== Plasmodium falciparum PF3D7_0801800 (Mannose-6-phosphate isomerase, putative) ==

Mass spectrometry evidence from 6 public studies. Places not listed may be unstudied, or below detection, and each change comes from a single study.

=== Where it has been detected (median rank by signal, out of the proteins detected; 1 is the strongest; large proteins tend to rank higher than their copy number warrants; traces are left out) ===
- cultured cells | no. 610 of 3800 (2 studies, 600 to 630)
- asexual blood stage (Plasmodium falciparum with Homo sapiens) | no. 910 of 5900 (1 study)
- stage V gametocytes | no. 860 of 2300 (1 study)
- gametocytes | no. 1500 of 4300 (1 study)
- cultured cells (Plasmodium falciparum with Homo sapiens) | no. 1200 of 2500 (1 study)

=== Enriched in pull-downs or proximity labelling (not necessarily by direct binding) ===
- BDP1-GFP pull-down vs control beads, in GFP-trap pull-downs from nuclear extract of mixed-stage asexual Plasmodium falciparum 3D7 parasites: 3-fold (n=4)